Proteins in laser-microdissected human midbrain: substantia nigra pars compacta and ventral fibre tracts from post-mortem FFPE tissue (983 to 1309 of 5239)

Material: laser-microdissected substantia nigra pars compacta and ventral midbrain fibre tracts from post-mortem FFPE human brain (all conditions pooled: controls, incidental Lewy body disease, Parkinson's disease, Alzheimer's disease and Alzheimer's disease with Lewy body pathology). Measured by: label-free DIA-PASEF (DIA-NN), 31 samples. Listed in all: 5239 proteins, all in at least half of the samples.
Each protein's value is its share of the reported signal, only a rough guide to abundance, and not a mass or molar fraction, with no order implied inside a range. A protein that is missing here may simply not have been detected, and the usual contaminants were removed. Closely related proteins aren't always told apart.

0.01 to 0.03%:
gene_name	accession	protein
AASDHPPT	Q9NRN7	L-aminoadipate-semialdehyde dehydrogenase-phosphopantetheinyl transferase
ABI2	Q9NYB9	Abl interactor 2
ABR	Q12979	Active breakpoint cluster region-related protein
ACOT1	Q86TX2	Acyl-coenzyme A thioesterase 1
ACOT9	Q9Y305	Acyl-coenzyme A thioesterase 9, mitochondrial
ACSL6	Q9UKU0	Long-chain-fatty-acid--CoA ligase 6
ACTR1B	P42025	Beta-centractin
ADAM10	O14672	Disintegrin and metalloproteinase domain-containing protein 10
ADAM22	Q9P0K1	Disintegrin and metalloproteinase domain-containing protein 22
ADAM23	O75077	Disintegrin and metalloproteinase domain-containing protein 23
AGL	P35573	Glycogen debranching enzyme
AGRN	O00468	Agrin
AHNAK	Q09666	Neuroblast differentiation-associated protein AHNAK
AHNAK2	Q8IVF2	Protein AHNAK2
AIFM1	O95831	Apoptosis-inducing factor 1, mitochondrial
AKAP12	Q02952	A-kinase anchor protein 12
AMER2	Q8N7J2	APC membrane recruitment protein 2
ANKFY1	Q9P2R3	Rabankyrin-5
APLP1	P51693	Amyloid beta precursor like protein 1
APPL1	Q9UKG1	DCC-interacting protein 13-alpha
AQP1	P29972	Aquaporin-1
ARHGAP1	Q07960	Rho GTPase-activating protein 1
ARHGAP44	Q17R89	Rho GTPase-activating protein 44
ARL1	P40616	ADP-ribosylation factor-like protein 1
ARPC5	O15511	Actin-related protein 2/3 complex subunit 5
ASPA	P45381	Aspartoacylase
ATL2	Q8NHH9	Atlastin-2
ATP6V1C1	P21283	V-type proton ATPase subunit C 1
ATP9A	O75110	Probable phospholipid-transporting ATPase IIA
ATXN10	Q9UBB4	Ataxin-10
AZGP1	P25311	Zinc-alpha-2-glycoprotein
BBOX1	O75936	Gamma-butyrobetaine dioxygenase
BCAP31	P51572	B-cell receptor-associated protein 31
BDH2	Q9BUT1	Dehydrogenase/reductase SDR family member 6
BPNT1	O95861	3'(2'),5'-bisphosphate nucleotidase 1
BRK1	Q8WUW1	Protein BRICK1
C11orf68	Q9H3H3	UPF0696 protein C11orf68
C3	P01024	Complement C3
C4A	P0C0L4	Complement C4-A
CACNA2D1	P54289	Voltage-dependent calcium channel subunit alpha-2/delta-1
CADPS	Q9ULU8	Calcium-dependent secretion activator 1
CAMK1D	Q8IU85	Calcium/calmodulin-dependent protein kinase type 1D
CAMK2D	Q13557	Calcium/calmodulin-dependent protein kinase type II subunit delta
CAPG	P40121	Macrophage-capping protein
CAT	P04040	Catalase
CDC42EP1	Q00587	Cdc42 effector protein 1
CDH2	P19022	Cadherin-2
CHCHD3	Q9NX63	MICOS complex subunit MIC19
CHL1	O00533	Neural cell adhesion molecule L1-like protein
CHMP6	Q96FZ7	Charged multivesicular body protein 6
CKAP5	Q14008	Cytoskeleton-associated protein 5
CLASP2	O75122	CLIP-associating protein 2
CLIP2	Q9UDT6	CAP-Gly domain-containing linker protein 2
CMTM5	Q96DZ9	CKLF-like MARVEL transmembrane domain-containing protein 5
CNRIP1	Q96F85	CB1 cannabinoid receptor-interacting protein 1
CNTNAP2	Q9UHC6	Contactin-associated protein-like 2
COL1A2	P08123	Collagen alpha-2(I) chain
COL6A3	P12111	Collagen alpha-3(VI) chain
COPS2	P61201	COP9 signalosome complex subunit 2
COPS7A	Q9UBW8	COP9 signalosome complex subunit 7a
CORO2B	Q9UQ03	Coronin-2B
CPNE1	Q99829	Copine-1
CPT1A	P50416	Carnitine O-palmitoyltransferase 1, liver isoform
CSNK2A1	P68400	Casein kinase II subunit alpha
CTBP1	Q13363	C-terminal-binding protein 1
CTNNA2	P26232	Catenin alpha-2
CTTN	Q14247	Src substrate cortactin
CYB5R1	Q9UHQ9	NADH-cytochrome b5 reductase 1
DAAM2	Q86T65	Disheveled-associated activator of morphogenesis 2
DBN1	Q16643	Drebrin
DCTN4	Q9UJW0	Dynactin subunit 4
DDOST	P39656	Dolichyl-diphosphooligosaccharide--protein glycosyltransferase 48 kDa subunit
DDX3X	O00571	ATP-dependent RNA helicase DDX3X
DES	P17661	Desmin
DGLUCY	Q7Z3D6	D-glutamate cyclase, mitochondrial
DHX9	Q08211	ATP-dependent RNA helicase A
DIABLO	Q9NR28	Diablo IAP-binding mitochondrial protein
DLG2	Q15700	Disks large homolog 2
DPP3	Q9NY33	Dipeptidyl peptidase 3
DPP7	Q9UHL4	Dipeptidyl peptidase 2
DSP	P15924	Desmoplakin
DUSP3	P51452	Dual specificity protein phosphatase 3
DYNC1I2	Q13409	Cytoplasmic dynein 1 intermediate chain 2
DYNLL1	P63167	Dynein light chain 1, cytoplasmic
EIF1	P41567	Eukaryotic translation initiation factor 1
EIF2S1	P05198	Eukaryotic translation initiation factor 2 subunit 1
EPS15L1	Q9UBC2	Epidermal growth factor receptor substrate 15-like 1
ERP29	P30040	Endoplasmic reticulum resident protein 29
ETF1	P62495	Eukaryotic peptide chain release factor subunit 1
FAH	P16930	Fumarylacetoacetase
FARSA	Q9Y285	Phenylalanine--tRNA ligase alpha subunit
FGA	P02671	Fibrinogen alpha chain
FHIT	P49789	Bis(5'-adenosyl)-triphosphatase
FLOT2	Q14254	Flotillin-2
FN3KRP	Q9HA64	Ketosamine-3-kinase
FOLH1	Q04609	Glutamate carboxypeptidase 2
GAD1	Q99259	Glutamate decarboxylase 1
GALC	P54803	Galactocerebrosidase
GAMT	Q14353	Guanidinoacetate N-methyltransferase
GATD1	Q8NB37	Glutamine amidotransferase-like class 1 domain-containing protein 1
GATD3	P0DPI2	Glutamine amidotransferase-like class 1 domain-containing protein 3, mitochondrial
GCA	P28676	Grancalcin
GCDH	Q92947	Glutaryl-CoA dehydrogenase, mitochondrial
GCLC	P48506	Glutamate--cysteine ligase catalytic subunit
GDAP1	Q8TB36	Ganglioside-induced differentiation-associated protein 1
GFOD1	Q9NXC2	Glucose-fructose oxidoreductase domain-containing protein 1
GJA1	P17302	Gap junction alpha-1 protein
GLRX	P35754	Glutaredoxin-1
GMFB	P60983	Glia maturation factor beta
GNB4	Q9HAV0	Guanine nucleotide-binding protein subunit beta-4
GNG2	P59768	Guanine nucleotide-binding protein G(I)/G(S)/G(O) subunit gamma-2
GNPDA1	P46926	Glucosamine-6-phosphate deaminase 1
GPD1L	Q8N335	Glycerol-3-phosphate dehydrogenase 1-like protein
GPHN	Q9NQX3	Gephyrin
GPS1	Q13098	COP9 signalosome complex subunit 1
GSK3A	P49840	Glycogen synthase kinase-3 alpha
GSR	P00390	Glutathione reductase, mitochondrial
GSTK1	Q9Y2Q3	Glutathione S-transferase kappa 1
GSTM5	P46439	Glutathione S-transferase Mu 5
GSTT1	P30711	Glutathione S-transferase theta-1
H1-10	Q92522	Histone H1.10
H2AC21	Q8IUE6	Histone H2A type 2-B
HCN2	Q9UL51	Potassium/sodium hyperpolarization-activated cyclic nucleotide-gated channel 2
HIBADH	P31937	3-hydroxyisobutyrate dehydrogenase, mitochondrial
HIBCH	Q6NVY1	3-hydroxyisobutyryl-CoA hydrolase, mitochondrial
HIGD1A	Q9Y241	HIG1 domain family member 1A, mitochondrial
HINT2	Q9BX68	Adenosine 5'-monophosphoramidase HINT2
HMOX2	P30519	Heme oxygenase 2
HNRNPH1	P31943	Heterogeneous nuclear ribonucleoprotein H
HSDL1	Q3SXM5	Inactive hydroxysteroid dehydrogenase-like protein 1
HYOU1	Q9Y4L1	Hypoxia up-regulated protein 1
IARS2	Q9NSE4	Isoleucine--tRNA ligase, mitochondrial
IDH1	O75874	Isocitrate dehydrogenase [NADP] cytoplasmic
IGLC2	P0DOY2	Immunoglobulin lambda constant 2
IPO5	O00410	Importin-5
IQSEC1	Q6DN90	IQ motif and SEC7 domain-containing protein 1
ISOC1	Q96CN7	Isochorismatase domain-containing protein 1
IST1	P53990	IST1 homolog
ITGA7	Q13683	Integrin alpha-7
JAM3	Q9BX67	Junctional adhesion molecule C
KCNA1	Q09470	Potassium voltage-gated channel subfamily A member 1
KCNA2	P16389	Potassium voltage-gated channel subfamily A member 2
KCNA3	P22001	Potassium voltage-gated channel subfamily A member 3
KIF21A	Q7Z4S6	Kinesin-like protein KIF21A
KYAT3	Q6YP21	Kynurenine--oxoglutarate transaminase 3
L1CAM	P32004	Neural cell adhesion molecule L1
LANCL2	Q9NS86	LanC-like protein 2
LCMT1	Q9UIC8	Leucine carboxyl methyltransferase 1
LGALSL	Q3ZCW2	Galectin-related protein
LIN7B	Q9HAP6	Protein lin-7 homolog B
LIN7C	Q9NUP9	Protein lin-7 homolog C
LIPE	Q05469	Hormone-sensitive lipase
LNPK	Q9C0E8	Endoplasmic reticulum junction formation protein lunapark
LTA4H	P09960	Leukotriene A-4 hydrolase
LY6H	O94772	Lymphocyte antigen 6H
LYPLA1	O75608	Acyl-protein thioesterase 1
MAP2K4	P45985	Dual specificity mitogen-activated protein kinase kinase 4
MAP4	P27816	Microtubule-associated protein 4
MAP6D1	Q9H9H5	MAP6 domain-containing protein 1
MCTS1	Q9ULC4	Malignant T-cell-amplified sequence 1
MINDY1	Q8N5J2	Ubiquitin carboxyl-terminal hydrolase MINDY-1
MINK1	Q8N4C8	Misshapen-like kinase 1
MMAB	Q96EY8	Corrinoid adenosyltransferase MMAB
MPP2	Q14168	MAGUK p55 subfamily member 2
MT-ND1	P03886	NADH-ubiquinone oxidoreductase chain 1
MTPN	P58546	Myotrophin
MVD	P53602	Diphosphomevalonate decarboxylase
MYO18A	Q92614	Unconventional myosin-XVIIIa
NAE1	Q13564	NEDD8-activating enzyme E1 regulatory subunit
NAGK	Q9UJ70	N-acetyl-D-glucosamine kinase
NAXD	Q8IW45	ATP-dependent (S)-NAD(P)H-hydrate dehydratase
NAXE	Q8NCW5	NAD(P)H-hydrate epimerase
NCAM2	O15394	Neural cell adhesion molecule 2
NCAN	O14594	Neurocan core protein
NCKIPSD	Q9NZQ3	NCK-interacting protein with SH3 domain
NDEL1	Q9GZM8	Nuclear distribution protein nudE-like 1
NDUFB1	O75438	NADH dehydrogenase [ubiquinone] 1 beta subcomplex subunit 1
NDUFB3	O43676	NADH dehydrogenase [ubiquinone] 1 beta subcomplex subunit 3
NDUFS4	O43181	NADH dehydrogenase [ubiquinone] iron-sulfur protein 4, mitochondrial
NDUFS7	O75251	NADH dehydrogenase [ubiquinone] iron-sulfur protein 7, mitochondrial
NEGR1	Q7Z3B1	Neuronal growth regulator 1
NIPSNAP3A	Q9UFN0	Protein NipSnap homolog 3A
NIT1	Q86X76	Deaminated glutathione amidase
NOL3	O60936	Nucleolar protein 3
NONO	Q15233	Non-POU domain-containing octamer-binding protein
NRCAM	Q92823	Neuronal cell adhesion molecule
NTPCR	Q9BSD7	Cancer-related nucleoside-triphosphatase
NUCB1	Q02818	Nucleobindin-1
NUDT16	Q96DE0	U8 snoRNA-decapping enzyme
OGDHL	Q9ULD0	2-oxoglutarate dehydrogenase-like, mitochondrial
OPALIN	Q96PE5	Opalin
ORM1	P02763	Alpha-1-acid glycoprotein 1
OXR1	Q8N573	Oxidation resistance protein 1
PA2G4	Q9UQ80	Proliferation-associated protein 2G4
PANK4	Q9NVE7	4'-phosphopantetheine phosphatase
PARP1	P09874	Poly [ADP-ribose] polymerase 1
PCCB	P05166	Propionyl-CoA carboxylase beta chain, mitochondrial
PCP4L1	A6NKN8	Purkinje cell protein 4-like protein 1
PCYOX1	Q9UHG3	Prenylcysteine oxidase 1
PCYOX1L	Q8NBM8	Prenylcysteine oxidase 1-like
PDE1B	Q01064	Dual specificity calcium/calmodulin-dependent 3',5'-cyclic nucleotide phosphodiesterase 1B
PDIA4	P13667	Protein disulfide-isomerase A4
PEPD	P12955	Xaa-Pro dipeptidase
PFDN6	O15212	Prefoldin subunit 6
PFKFB2	O60825	6-phosphofructo-2-kinase/fructose-2,6-bisphosphatase 2
PGM3	O95394	Phosphoacetylglucosamine mutase
PGP	A6NDG6	Glycerol-3-phosphate phosphatase
PHACTR1	Q9C0D0	Phosphatase and actin regulator 1
PI4KA	P42356	Phosphatidylinositol 4-kinase alpha
PIP4K2B	P78356	Phosphatidylinositol 5-phosphate 4-kinase type-2 beta
PIP5K1C	O60331	Phosphatidylinositol 4-phosphate 5-kinase type-1 gamma
PLCB1	Q9NQ66	1-phosphatidylinositol 4,5-bisphosphate phosphodiesterase beta-1
PLCD1	P51178	1-phosphatidylinositol 4,5-bisphosphate phosphodiesterase delta-1
PLIN3	O60664	Perilipin-3
PLPP3	O14495	Phospholipid phosphatase 3
PLXNA4	Q9HCM2	Plexin-A4
PPA1	Q15181	Inorganic pyrophosphatase
PPA2	Q9H2U2	Inorganic pyrophosphatase 2, mitochondrial
PPID	Q08752	Peptidyl-prolyl cis-trans isomerase D
PPIF	P30405	Peptidyl-prolyl cis-trans isomerase F, mitochondrial
PPIL1	Q9Y3C6	Peptidyl-prolyl cis-trans isomerase-like 1
PPM1A	P35813	Protein phosphatase 1A
PREPL	Q4J6C6	Prolyl endopeptidase-like
PRKAA1	Q13131	5'-AMP-activated protein kinase catalytic subunit alpha-1
PRKCSH	P14314	Glucosidase 2 subunit beta
PRMT1	Q99873	Protein arginine N-methyltransferase 1
PRPS1	P60891	Ribose-phosphate pyrophosphokinase 1
PRPSAP2	O60256	Phosphoribosyl pyrophosphate synthase-associated protein 2
PSMA3	P25788	Proteasome subunit alpha type-3
PSMB1	P20618	Proteasome subunit beta type-1
PSMB3	P49720	Proteasome subunit beta type-3
PSMB5	P28074	Proteasome subunit beta type-5
PSMC2	P35998	26S proteasome regulatory subunit 7
PSMD11	O00231	26S proteasome non-ATPase regulatory subunit 11
PSMD6	Q15008	26S proteasome non-ATPase regulatory subunit 6
PSMD8	P48556	26S proteasome non-ATPase regulatory subunit 8
PTPRD	P23468	Receptor-type tyrosine-protein phosphatase delta
RAB8B	Q92930	Ras-related protein Rab-8B
RABGGTA	Q92696	Geranylgeranyl transferase type-2 subunit alpha
RAP2B	P61225	Ras-related protein Rap-2b
RARS1	P54136	Arginine--tRNA ligase, cytoplasmic
RBX1	P62877	E3 ubiquitin-protein ligase RBX1
REEP5	Q00765	Receptor expression-enhancing protein 5
RGS7	P49802	Regulator of G-protein signaling 7
RHOB	P62745	Rho-related GTP-binding protein RhoB
RHOG	P84095	Rho-related GTP-binding protein RhoG
RNPEP	Q9H4A4	Aminopeptidase B
ROGDI	Q9GZN7	Protein rogdi homolog
RPL12	P30050	Large ribosomal subunit protein uL11
RPL14	P50914	Large ribosomal subunit protein eL14
RPL35	P42766	Large ribosomal subunit protein uL29
RPL9	P32969	Large ribosomal subunit protein uL6
RPLP0	P05388	Large ribosomal subunit protein uL10
RPN1	P04843	Dolichyl-diphosphooligosaccharide--protein glycosyltransferase subunit 1
RPS13	P62277	Small ribosomal subunit protein uS15
RPS3A	P61247	Small ribosomal subunit protein eS1
RPS4X	P62701	Small ribosomal subunit protein eS4, X isoform
RPS8	P62241	Small ribosomal subunit protein eS8
RRAGA	Q7L523	Ras-related GTP-binding protein A
RRAGC	Q9HB90	Ras-related GTP-binding protein C
RTCB	Q9Y3I0	RNA-splicing ligase RtcB homolog
RUVBL2	Q9Y230	RuvB-like 2
SBDS	Q9Y3A5	Ribosome maturation protein SBDS
SBF1	O95248	Myotubularin-related protein 5
SCG5	P05408	Neuroendocrine protein 7B2
SDCBP	O00560	Syntenin-1
SEC22B	O75396	Vesicle-trafficking protein SEC22b
SET	Q01105	Protein SET
SFXN5	Q8TD22	Sideroflexin-5
SH3GL3	Q99963	Endophilin-A3
SHMT2	P34897	Serine hydroxymethyltransferase, mitochondrial
SIAE	Q9HAT2	Sialate O-acetylesterase
SLC25A1	P53007	Tricarboxylate transport protein, mitochondrial
SLC25A18	Q9H1K4	Mitochondrial glutamate carrier 2
SLC25A22	Q9H936	Mitochondrial glutamate carrier 1
SLC27A4	Q6P1M0	Long-chain fatty acid transport protein 4
SLC4A1	P02730	Band 3 anion transport protein
SMAP1	Q8IYB5	Stromal membrane-associated protein 1
SNAPIN	O95295	SNARE-associated protein Snapin
SNRPE	P62304	Small nuclear ribonucleoprotein E
SNX1	Q13596	Sorting nexin-1
SPARC	P09486	SPARC
SPR	P35270	Sepiapterin reductase
SPTBN2	O15020	Spectrin beta chain, non-erythrocytic 2
SRCIN1	Q9C0H9	SRC kinase signaling inhibitor 1
STAT1	P42224	Signal transducer and activator of transcription 1-alpha/beta
STOML2	Q9UJZ1	Stomatin-like protein 2, mitochondrial
STRAP	Q9Y3F4	Serine-threonine kinase receptor-associated protein
SUCLG1	P53597	Succinate--CoA ligase [ADP/GDP-forming] subunit alpha, mitochondrial
SUGT1	Q9Y2Z0	Protein SGT1 homolog
SYNGR1	O43759	Synaptogyrin-1
TBC1D17	Q9HA65	TBC1 domain family member 17
TBCD	Q9BTW9	Tubulin-specific chaperone D
TECR	Q9NZ01	Very-long-chain enoyl-CoA reductase
TFAM	Q00059	Transcription factor A, mitochondrial
TFG	Q92734	Protein TFG
TIMM13	Q9Y5L4	Mitochondrial import inner membrane translocase subunit Tim13
TIPRL	O75663	TIP41-like protein
TK2	O00142	Thymidine kinase 2, mitochondrial
TLN1	Q9Y490	Talin-1
TMED9	Q9BVK6	Transmembrane emp24 domain-containing protein 9
TMOD2	Q9NZR1	Tropomodulin-2
TMSB10	P63313	Thymosin beta-10
TMX4	Q9H1E5	Thioredoxin-related transmembrane protein 4
TNC	P24821	Tenascin
TNPO1	Q92973	Transportin-1
TOM1	O60784	Target of Myb1 membrane trafficking protein
TRAPPC3	O43617	Trafficking protein particle complex subunit 3
TRMT10C	Q7L0Y3	tRNA methyltransferase 10 homolog C
TSN	Q15631	Translin
TSPAN8	P19075	Tetraspanin-8
TTC1	Q99614	Tetratricopeptide repeat protein 1
TXNDC5	Q8NBS9	Thioredoxin domain-containing protein 5
UBE2D3	P61077	Ubiquitin-conjugating enzyme E2 D3
UBE2K	P61086	Ubiquitin-conjugating enzyme E2 K
UBE2V1	Q13404	Ubiquitin-conjugating enzyme E2 variant 1
UBQLN1	Q9UMX0	Ubiquilin-1
UFM1	P61960	Ubiquitin-fold modifier 1
VAMP1	P23763	Vesicle-associated membrane protein 1
VAPB	O95292	Vesicle-associated membrane protein-associated protein B/C
VPS13A	Q96RL7	Intermembrane lipid transfer protein VPS13A
VPS29	Q9UBQ0	Vacuolar protein sorting-associated protein 29
VPS4A	Q9UN37	Vacuolar protein sorting-associated protein 4A
WARS1	P23381	Tryptophan--tRNA ligase, cytoplasmic
WDR37	Q9Y2I8	WD repeat-containing protein 37
XRCC6	P12956	X-ray repair cross-complementing protein 6
ZNF276	Q8N554	Zinc finger protein 276